Translation machinery-associated protein 22 (Os01g0195500) in Oryza sativa

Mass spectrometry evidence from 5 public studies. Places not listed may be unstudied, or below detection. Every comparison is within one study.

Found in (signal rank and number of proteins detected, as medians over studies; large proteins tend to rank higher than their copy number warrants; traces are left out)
  seed | rank 1300 of 6000 (1 study)
  cultured cells | rank 840 of 1900 (1 study)
  shoot | rank 1600 of 4300 (1 study)
  shoot (Oryza sativa with Rhizoctonia solani) | rank 1700 of 4300 (1 study)
  leaf | rank 2500 of 7500 (3 studies, 940 to 3400)

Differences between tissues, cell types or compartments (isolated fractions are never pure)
  Oryza sativa; seed vs leaf: 2.4× higher (n=3)